**rplF – Large ribosomal subunit protein uL6 in Mycolicibacterium smegmatis [A0QSG4]**

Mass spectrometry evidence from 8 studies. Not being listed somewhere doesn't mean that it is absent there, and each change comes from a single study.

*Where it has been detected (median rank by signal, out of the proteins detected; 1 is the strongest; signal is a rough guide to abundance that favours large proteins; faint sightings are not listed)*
- cultured cells: no. 60 of 2800 (7 studies, 42 to 200)

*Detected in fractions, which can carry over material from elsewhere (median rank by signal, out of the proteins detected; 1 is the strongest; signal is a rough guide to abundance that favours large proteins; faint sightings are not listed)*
- cultured cells, ribosomes: no. 15 of 3100 (1 study)
- cultured cells, soluble fraction: no. 430 of 1600 (1 study)